## rpn-1, 26S proteasome non-ATPase regulatory subunit 2 in Caenorhabditis elegans

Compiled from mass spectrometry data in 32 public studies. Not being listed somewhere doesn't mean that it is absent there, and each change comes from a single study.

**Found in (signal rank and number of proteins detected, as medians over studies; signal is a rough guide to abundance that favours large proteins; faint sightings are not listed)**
- embryo  rank 74 of 1900 (1 study)
- whole animal  rank 200 of 4700 (4 studies, 180 to 290)
- young adult  rank 220 of 3000 (4 studies, 74 to 590)
- dauer larva  rank 240 of 3100 (1 study)
- larva  rank 300 of 3300 (1 study)
- gonad  rank 280 of 2500 (1 study)
- whole body  rank 460 of 3300 (8 studies, middle half 140 to 700)
- whole organism  rank 520 of 4100 (6 studies, 340 to 1500)
- germline  rank 220 of 720 (1 study)
- whole worm  rank 320 of 1400 (1 study)
- intestine  rank 440 of 2100 (1 study)
- L4 larva  rank 440 of 1700 (1 study)
- adult worm  rank 540 of 2100 (1 study)

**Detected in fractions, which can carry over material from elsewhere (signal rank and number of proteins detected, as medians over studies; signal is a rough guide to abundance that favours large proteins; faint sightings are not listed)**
- whole animal, insoluble fraction  rank 190 of 3900 (1 study)
- whole-animal lysate, insoluble fraction  rank 170 of 2700 (1 study)
- whole-animal lysate, soluble fraction  rank 370 of 4000 (1 study)
- whole animal, polysomes  rank 470 of 2900 (1 study)

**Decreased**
- added Sip1 vs no added chaperone [soluble fraction of lysate from non-synchronized hsp-17 deletion Caenorhabditis elegans heated at 37 °C]: 1.5× (n=4)

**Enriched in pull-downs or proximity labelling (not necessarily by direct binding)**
- anti-Lys48-linked polyubiquitin IP vs anti-FLAG control IP [immunoprecipitates from wild-type Caenorhabditis elegans at day 5 of adulthood]: quantified only in K48 polyUb IP (n=3)
- GFP-SNA-1 anti-GFP pull-down vs control beads [immunoprecipitates from embryonic extract of Caenorhabditis elegans expressing GFP-tagged SNA-1]: quantified only in SNA-1 pull-down (n=3)

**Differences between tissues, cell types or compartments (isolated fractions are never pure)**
- gonad vs intestine [Caenorhabditis elegans]: 1.9× higher (n=3)